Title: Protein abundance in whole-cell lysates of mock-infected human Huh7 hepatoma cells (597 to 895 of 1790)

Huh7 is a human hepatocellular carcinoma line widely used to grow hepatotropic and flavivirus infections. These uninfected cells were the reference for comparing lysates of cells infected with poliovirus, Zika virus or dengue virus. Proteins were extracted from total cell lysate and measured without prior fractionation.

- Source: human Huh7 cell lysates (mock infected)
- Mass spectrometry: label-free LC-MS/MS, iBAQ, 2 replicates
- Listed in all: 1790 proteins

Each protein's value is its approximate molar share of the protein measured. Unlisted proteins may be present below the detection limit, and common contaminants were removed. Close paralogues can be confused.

Rank	Gene	Protein name	Share (ppm)	Seen in
597	MTX2	Metaxin-2	190	2/2
598	UBTF	Nucleolar transcription factor 1	190	2/2
599	AGR2	Anterior gradient protein 2 homolog	190	2/2
600	CTTN	Src substrate cortactin	190	2/2
601	CSNK2B	Casein kinase II subunit beta	190	2/2
602	JPT2	Jupiter microtubule associated homolog 2	190	2/2
603	CCDC47	PAT complex subunit CCDC47	190	2/2
604	RNH1	Ribonuclease inhibitor	190	2/2
605	IL2RG	Cytokine receptor common subunit gamma	190	2/2
606	TES	Testin	190	2/2
607	MYH10	Myosin-10	190	2/2
608	GPR32	Probable G-protein coupled receptor 32	190	2/2
609	PSAP	Prosaposin	190	2/2
610	UBE2D2/UBE2D3	Ubiquitin-conjugating enzyme E2 D2	190	2/2
611	ELAVL1	ELAV-like protein 1	190	2/2
612	PSMC3	26S proteasome regulatory subunit 6A	190	2/2
613	RBM39	RNA-binding protein 39	190	2/2
614	CCS	Copper chaperone for superoxide dismutase	190	2/2
615	BAG2	BAG family molecular chaperone regulator 2	190	2/2
616	PSMB2	Proteasome subunit beta type-2	190	2/2
617	CCAR2	Cell cycle and apoptosis regulator protein 2	190	2/2
618	VCL	Vinculin	190	2/2
619	BMP8B/SHMT2	Bone morphogenetic protein 8B	190	2/2
620	PSMA3	Proteasome subunit alpha type-3	190	2/2
621	ERLIN2	Erlin-2	190	2/2
622	H1-2	Histone H1.2	190	2/2
623	RAC1/RAC3/RAC2	Ras-related C3 botulinum toxin substrate 1	180	2/2
624	MCM7	DNA replication licensing factor MCM7	180	2/2
625	HAT1	Histone acetyltransferase type B catalytic subunit	180	2/2
626	CLNS1A	Methylosome subunit pICln	180	2/2
627	RPL35A	Large ribosomal subunit protein eL33	180	2/2
628	RAP1B/RAP1BL	Ras-related protein Rap-1b	180	2/2
629	ARF4	ADP-ribosylation factor 4	180	2/2
630	DNAJB11	DnaJ homolog subfamily B member 11	180	2/2
631	ANP32B	Acidic leucine-rich nuclear phosphoprotein 32 family member B	180	2/2
632	STRAP	Serine-threonine kinase receptor-associated protein	180	2/2
633	SELENOI	Ethanolaminephosphotransferase 1	180	2/2
634	MCM6	DNA replication licensing factor MCM6	180	2/2
635	RAD17/ATP5PD	Cell cycle checkpoint protein RAD17	180	2/2
636	SAFB	Scaffold attachment factor B1	180	2/2
637	PLIN3	Perilipin-3	180	2/2
638	DYNC1I2	Cytoplasmic dynein 1 intermediate chain 2	180	2/2
639	VAMP8	Vesicle-associated membrane protein 8	180	2/2
640	UGT2B10/ATP5F1C	UDP-glucuronosyltransferase 2B10	180	2/2
641	SPCS2	Signal peptidase complex subunit 2	180	2/2
642	PHB2	Prohibitin-2	180	2/2
643	CNBP	CCHC-type zinc finger nucleic acid binding protein	170	2/2
644	PSMC2	26S proteasome regulatory subunit 7	170	2/2
645	ATP1B3	Sodium/potassium-transporting ATPase subunit beta-3	170	2/2
646	UBE2N	Ubiquitin-conjugating enzyme E2 N	170	2/2
647	SSRP1	FACT complex subunit SSRP1	170	2/2
648	ERGIC1	Endoplasmic reticulum-Golgi intermediate compartment protein 1	170	2/2
649	FKBP2	Peptidyl-prolyl cis-trans isomerase FKBP2	170	2/2
650	EIF4A3	Eukaryotic initiation factor 4A-III	170	2/2
651	CTNNB1	Catenin beta-1	170	2/2
652	POR	NADPH--cytochrome P450 reductase	170	2/2
653	TMED10	Transmembrane emp24 domain-containing protein 10	170	2/2
654	PHGDH	D-3-phosphoglycerate dehydrogenase	170	2/2
655	PAIP1	Polyadenylate-binding protein-interacting protein 1	170	2/2
656	PSPC1	Paraspeckle component 1	170	2/2
657	SFXN1	Sideroflexin-1	170	2/2
658	THOC6	THO complex subunit 6	170	1/2
659	STOM	Stomatin	170	2/2
660	BLVRA	Biliverdin reductase A	170	2/2
661	HINT1	Adenosine 5'-monophosphoramidase HINT1	170	2/2
662	UBE2L3	Ubiquitin-conjugating enzyme E2 L3	170	2/2
663	ERP44	Endoplasmic reticulum resident protein 44	170	2/2
664	LUC7L3	Luc7-like protein 3	170	2/2
665	ACADM/PIM1	Medium-chain specific acyl-CoA dehydrogenase, mitochondrial	170	2/2
666	SMS	Spermine synthase	170	2/2
667	APMAP	Adipocyte plasma membrane-associated protein	170	2/2
668	PSMD14	26S proteasome non-ATPase regulatory subunit 14	170	2/2
669	MPDU1	Mannose-P-dolichol utilization defect 1 protein	160	2/2
670	CCDC106/ACAT2	Coiled-coil domain-containing protein 106	160	2/2
671	APEH/ETFA	Acylamino-acid-releasing enzyme	160	2/2
672	RDH11	Retinol dehydrogenase 11	160	2/2
673	GLO1	Lactoylglutathione lyase	160	2/2
674	NOP58	Nucleolar protein 58	160	2/2
675	TOP1	DNA topoisomerase 1	160	2/2
676	ITGAV	Integrin alpha-V	160	2/2
677	PGRMC2	Membrane-associated progesterone receptor component 2	160	2/2
678	UBAP2L	Ubiquitin-associated protein 2-like	160	2/2
679	MT-CO1	Cytochrome c oxidase subunit 1	160	2/2
680	BRIX1	Ribosome biogenesis protein BRX1 homolog	160	2/2
681	GSPT1/GSPT2	Eukaryotic peptide chain release factor GTP-binding subunit ERF3A	160	2/2
682	MCM4	DNA replication licensing factor MCM4	160	2/2
683	PSMB1	Proteasome subunit beta type-1	160	2/2
684	ELOVL1	Very long chain fatty acid elongase 1	160	2/2
685	UGGT1	UDP-glucose:glycoprotein glucosyltransferase 1	160	2/2
686	CTNND1	Catenin delta-1	160	2/2
687	CRYZ	Quinone oxidoreductase	160	2/2
688	PPP2CB	Serine/threonine-protein phosphatase 2A catalytic subunit beta isoform	150	2/2
689	TFG	Protein TFG	150	2/2
690	CPNE1	Copine-1	150	2/2
691	EIF4B	Eukaryotic translation initiation factor 4B	150	2/2
692	HDLBP	Vigilin	150	2/2
693	STT3B	Dolichyl-diphosphooligosaccharide--protein glycosyltransferase subunit STT3B	150	2/2
694	APOE	Apolipoprotein E	150	2/2
695	RDX	Radixin	150	2/2
696	EIF3G	Eukaryotic translation initiation factor 3 subunit G	150	2/2
697	BUB3	Mitotic checkpoint protein BUB3	150	2/2
698	PSAT1	Phosphoserine aminotransferase	150	2/2
699	HPRT1/GOT2	Hypoxanthine-guanine phosphoribosyltransferase	150	2/2
700	RBM4/RBM4B	RNA-binding protein 4	150	2/2
701	TXNDC12	Thioredoxin domain-containing protein 12	150	2/2
702	HM13	Signal peptide peptidase	150	2/2
703	TNPO1	Transportin-1	150	2/2
704	ME1	NADP-dependent malic enzyme	150	2/2
705	MGST1	Microsomal glutathione S-transferase 1	150	2/2
706	NPM3	Nucleoplasmin-3	150	2/2
707	PABPN1/BCL2L2	Polyadenylate-binding protein 2	150	2/2
708	XRN2	5'-3' exoribonuclease 2	150	2/2
709	EDF1	Endothelial differentiation-related factor 1	150	2/2
710	ALDH18A1	Delta-1-pyrroline-5-carboxylate synthase	140	2/2
711	PPP1R14B	Protein phosphatase 1 regulatory subunit 14B	140	2/2
712	EDA2R	Tumor necrosis factor receptor superfamily member 27	140	2/2
713	SCCPDH	Saccharopine dehydrogenase-like oxidoreductase	140	2/2
714	SUMF1	Formylglycine-generating enzyme	140	2/2
715	UGT8/TXNRD1	2-hydroxyacylsphingosine 1-beta-galactosyltransferase	140	2/2
716	SNAP23	Synaptosomal-associated protein 23	140	2/2
717	ADD1	Alpha-adducin	140	2/2
718	TOMM70	Mitochondrial import receptor subunit TOM70	140	2/2
719	LMAN1	Protein ERGIC-53	140	2/2
720	PSMB5	Proteasome subunit beta type-5	140	2/2
721	PHF5A	PHD finger-like domain-containing protein 5A	140	2/2
722	ZNF326	DBIRD complex subunit ZNF326	140	2/2
723	SUPT16H	FACT complex subunit SPT16	140	2/2
724	PSMD11	26S proteasome non-ATPase regulatory subunit 11	140	2/2
725	ATP2B1	Plasma membrane calcium-transporting ATPase 1	140	2/2
726	GARS1	Glycine--tRNA ligase	140	2/2
727	SEPTIN7	Septin-7	140	2/2
728	TMED5	Transmembrane emp24 domain-containing protein 5	140	2/2
729	BTF3L4	Transcription factor BTF3 homolog 4	140	2/2
730	SPP1	Osteopontin	140	2/2
731	UGP2	UTP--glucose-1-phosphate uridylyltransferase	140	2/2
732	RUVBL2	RuvB-like 2	140	2/2
733	CAPZA2	F-actin-capping protein subunit alpha-2	140	2/2
734	AIP	AH receptor-interacting protein	140	2/2
735	MLEC	Malectin	140	2/2
736	FEN1	Flap endonuclease 1	140	2/2
737	TPM2	Tropomyosin beta chain	140	2/2
738	NAP1L4	Nucleosome assembly protein 1-like 4	140	2/2
739	UBE2V1	Ubiquitin-conjugating enzyme E2 variant 1	140	2/2
740	TMEM43	Transmembrane protein 43	130	2/2
741	RRS1	Ribosome biogenesis regulatory protein homolog	130	2/2
742	ALDH3A2	Aldehyde dehydrogenase family 3 member A2	130	2/2
743	JPT1	Jupiter microtubule associated homolog 1	130	2/2
744	EIF3A	Eukaryotic translation initiation factor 3 subunit A	130	2/2
745	MCM2	DNA replication licensing factor MCM2	130	2/2
746	SCAMP3	Secretory carrier-associated membrane protein 3	130	2/2
747	EIF3E	Eukaryotic translation initiation factor 3 subunit E	130	2/2
748	RAB1A	Ras-related protein Rab-1A	130	2/2
749	A1CF	APOBEC1 complementation factor	130	2/2
750	HNRNPUL2	Heterogeneous nuclear ribonucleoprotein U-like protein 2	130	2/2
751	COPB2	Coatomer subunit beta'	130	2/2
752	FADS2	Acyl-CoA 6-desaturase	130	2/2
753	GOT1/ZNF8	Aspartate aminotransferase, cytoplasmic	130	2/2
754	SEC23A	Protein transport protein Sec23A	130	2/2
755	TMEM256	Transmembrane protein 256	130	2/2
756	PSMD13	26S proteasome non-ATPase regulatory subunit 13	130	2/2
757	LIFR	Leukemia inhibitory factor receptor	130	2/2
758	GNS	N-acetylglucosamine-6-sulfatase	130	2/2
759	EPRS1	Bifunctional glutamate/proline--tRNA ligase	130	2/2
760	GRSF1	G-rich sequence factor 1	130	2/2
761	GNAS	Guanine nucleotide-binding protein G(s) subunit alpha isoforms short	130	2/2
762	EIF3L	Eukaryotic translation initiation factor 3 subunit L	130	2/2
763	RAB14	Ras-related protein Rab-14	130	2/2
764	NDUFA5	NADH dehydrogenase [ubiquinone] 1 alpha subcomplex subunit 5	130	2/2
765	SLC39A14	Metal cation symporter ZIP14	130	2/2
766	ARCN1	Coatomer subunit delta	130	2/2
767	SEPTIN11	Septin-11	130	2/2
768	RNPS1	RNA-binding protein with serine-rich domain 1	130	2/2
769	MAT2A	S-adenosylmethionine synthase isoform type-2	120	2/2
770	JUP	Junction plakoglobin	120	2/2
771	PSMD4	26S proteasome non-ATPase regulatory subunit 4	120	2/2
772	CELF1	CUGBP Elav-like family member 1	120	2/2
773	PSMC5	26S proteasome regulatory subunit 8	120	2/2
774	ARPC2	Actin-related protein 2/3 complex subunit 2	120	2/2
775	GGCX	Vitamin K-dependent gamma-carboxylase	120	2/2
776	SLC25A13	Electrogenic aspartate/glutamate antiporter SLC25A13, mitochondrial	120	2/2
777	DRG1	Developmentally-regulated GTP-binding protein 1	120	2/2
778	CAND1	Cullin-associated NEDD8-dissociated protein 1	120	2/2
779	COPS3	COP9 signalosome complex subunit 3	120	2/2
780	NOP2	28S rRNA (cytosine(4447)-C(5))-methyltransferase	120	2/2
781	L1RE1	LINE-1 retrotransposable element ORF1 protein	120	2/2
782	AHSA1	Activator of 90 kDa heat shock protein ATPase homolog 1	120	2/2
783	GGH	Gamma-glutamyl hydrolase	120	2/2
784	SF3B6	Splicing factor 3B subunit 6	120	2/2
785	NDUFA4	Cytochrome c oxidase subunit NDUFA4	120	2/2
786	NRAS/HRAS/KRAS	GTPase NRas	120	2/2
787	GCLM	Glutamate--cysteine ligase regulatory subunit	120	2/2
788	KTN1	Kinectin	120	2/2
789	PCMT1	Protein-L-isoaspartate(D-aspartate) O-methyltransferase	120	2/2
790	IPO5	Importin-5	120	2/2
791	SUGT1	Protein SGT1 homolog	120	2/2
792	AIFM1/CRYZL1	Apoptosis-inducing factor 1, mitochondrial	120	2/2
793	HP1BP3	Heterochromatin protein 1-binding protein 3	120	2/2
794	PLS3	Plastin-3	120	2/2
795	CDH2	Cadherin-2	120	2/2
796	PSME3	Proteasome activator complex subunit 3	120	2/2
797	DDB1	DNA damage-binding protein 1	120	2/2
798	QARS1	Glutamine--tRNA ligase	110	2/2
799	SF3A1	Splicing factor 3A subunit 1	110	2/2
800	EGFR	Epidermal growth factor receptor	110	2/2
801	NUP93	Nuclear pore complex protein Nup93	110	2/2
802	DHCR7	7-dehydrocholesterol reductase	110	2/2
803	THOC5	THO complex subunit 5	110	2/2
804	GLRA2	Glycine receptor subunit alpha-2	110	2/2
805	COPG1	Coatomer subunit gamma-1	110	2/2
806	TOMM20	Mitochondrial import receptor subunit TOM20 homolog	110	2/2
807	ANXA6	Annexin A6	110	2/2
808	CHTOP	Chromatin target of PRMT1 protein	110	2/2
809	PEG10	Retrotransposon-derived protein PEG10	110	2/2
810	CD53	Leukocyte surface antigen CD53	110	2/2
811	SGTA	Small glutamine-rich tetratricopeptide repeat-containing protein alpha	110	2/2
812	EIF3H	Eukaryotic translation initiation factor 3 subunit H	110	2/2
813	NUDT21	Cleavage and polyadenylation specificity factor subunit 5	110	2/2
814	SRPRA	Signal recognition particle receptor subunit alpha	110	2/2
815	SNW1	SNW domain-containing protein 1	110	2/2
816	PSMF1	Proteasome inhibitor PI31 subunit	110	2/2
817	PAFAH1B2	Platelet-activating factor acetylhydrolase IB subunit alpha2	110	2/2
818	DDX39A	ATP-dependent RNA helicase DDX39A	110	2/2
819	MESD	LRP chaperone MESD	110	2/2
820	PAK2	Serine/threonine-protein kinase PAK 2	110	2/2
821	MAVS	Mitochondrial antiviral-signaling protein	110	2/2
822	EIF3M	Eukaryotic translation initiation factor 3 subunit M	110	2/2
823	ANXA7	Annexin A7	110	2/2
824	OTUB1	Ubiquitin thioesterase OTUB1	110	2/2
825	CERS2	Ceramide synthase 2	110	2/2
826	TWF1	Twinfilin-1	110	2/2
827	LRRC47	Leucine-rich repeat-containing protein 47	100	2/2
828	TSFM/NKX2-1	Elongation factor Ts, mitochondrial	100	2/2
829	FBL	rRNA 2'-O-methyltransferase fibrillarin	100	2/2
830	GLRX3	Glutaredoxin-3	100	2/2
831	ACOT13	Acyl-coenzyme A thioesterase 13	100	2/2
832	HDAC1	Histone deacetylase 1	100	2/2
833	DYNC1H1	Cytoplasmic dynein 1 heavy chain 1	100	2/2
834	CPSF6	Cleavage and polyadenylation specificity factor subunit 6	100	2/2
835	ACLY	ATP-citrate synthase	100	2/2
836	STT3A	Dolichyl-diphosphooligosaccharide--protein glycosyltransferase subunit STT3A	100	2/2
837	MAP4	Microtubule-associated protein 4	100	2/2
838	EIF4H	Eukaryotic translation initiation factor 4H	100	2/2
839	CHCHD3	MICOS complex subunit MIC19	100	2/2
840	COX20	Cytochrome c oxidase assembly protein COX20, mitochondrial	100	2/2
841	PFAS	Phosphoribosylformylglycinamidine synthase	100	2/2
842	FKBP4	Peptidyl-prolyl cis-trans isomerase FKBP4	100	2/2
843	APRT	Adenine phosphoribosyltransferase	100	2/2
844	IMMT	MICOS complex subunit MIC60	100	2/2
845	CTPS1	CTP synthase 1	100	2/2
846	PCYOX1	Prenylcysteine oxidase 1	100	2/2
847	DCTN2	Dynactin subunit 2	99	2/2
848	DNAJB1	DnaJ homolog subfamily B member 1	98	2/2
849	RRP1/MARS1	Ribosomal RNA processing protein 1 homolog A	98	2/2
850	EIF4A2	Eukaryotic initiation factor 4A-II	98	2/2
851	PYCR1/DCTD	Pyrroline-5-carboxylate reductase 1, mitochondrial	98	2/2
852	LYAR	Cell growth-regulating nucleolar protein	97	2/2
853	DYNC1LI1	Cytoplasmic dynein 1 light intermediate chain 1	97	2/2
854	OLA1	Obg-like ATPase 1	96	2/2
855	PSMD1	26S proteasome non-ATPase regulatory subunit 1	96	2/2
856	P3H1	Prolyl 3-hydroxylase 1	96	2/2
857	HERPUD2	Homocysteine-responsive endoplasmic reticulum-resident ubiquitin-like domain member 2 protein	95	2/2
858	KRR1	KRR1 small subunit processome component homolog	95	2/2
859	SFN	14-3-3 protein sigma	95	2/2
860	LBR	Delta(14)-sterol reductase LBR	95	2/2
861	CHMP4B	Charged multivesicular body protein 4b	94	2/2
862	PRKAR2A	cAMP-dependent protein kinase type II-alpha regulatory subunit	93	2/2
863	P4HA2	Prolyl 4-hydroxylase subunit alpha-2	93	2/2
864	PFDN2	Prefoldin subunit 2	93	2/2
865	IQGAP1	Ras GTPase-activating-like protein IQGAP1	92	2/2
866	CD86/ECI1	T-lymphocyte activation antigen CD86	92	2/2
867	EPHA2	Ephrin type-A receptor 2	91	2/2
868	SF3B2	Splicing factor 3B subunit 2	91	2/2
869	UBE2C	Ubiquitin-conjugating enzyme E2 C	91	2/2
870	PSPH	Phosphoserine phosphatase	91	2/2
871	WDR12	Ribosome biogenesis protein WDR12	90	2/2
872	RAB21	Ras-related protein Rab-21	90	2/2
873	PAFAH1B1	Platelet-activating factor acetylhydrolase IB subunit beta	90	2/2
874	PLD3	5'-3' exonuclease PLD3	90	2/2
875	COPA	Coatomer subunit alpha	90	2/2
876	SNX3	Sorting nexin-3	90	2/2
877	CTSZ	Cathepsin Z	89	2/2
878	CSTB	Cystatin-B	88	2/2
879	EBNA1BP2	Probable rRNA-processing protein EBP2	88	2/2
880	IKBIP	Inhibitor of nuclear factor kappa-B kinase-interacting protein	87	2/2
881	PSMC1	26S proteasome regulatory subunit 4	87	2/2
882	LAMP1	Lysosome-associated membrane glycoprotein 1	87	2/2
883	ACP1	Low molecular weight phosphotyrosine protein phosphatase	86	2/2
884	CCDC86	Coiled-coil domain-containing protein 86	86	2/2
885	MRTO4	mRNA turnover protein 4 homolog	86	2/2
886	ARF6	ADP-ribosylation factor 6	86	2/2
887	EIF3J	Eukaryotic translation initiation factor 3 subunit J	86	2/2
888	ALCAM	CD166 antigen	86	2/2
889	NUP62	Nuclear pore glycoprotein p62	86	2/2
890	GLB1	Beta-galactosidase	86	2/2
891	PSME2	Proteasome activator complex subunit 2	85	2/2
892	SEC11A	Signal peptidase complex catalytic subunit SEC11A	85	2/2
893	SLC35B2	Adenosine 3'-phospho 5'-phosphosulfate transporter 1	85	1/2
894	VARS1	Valine--tRNA ligase	85	2/2
895	AIMP2	Aminoacyl tRNA synthase complex-interacting multifunctional protein 2	85	2/2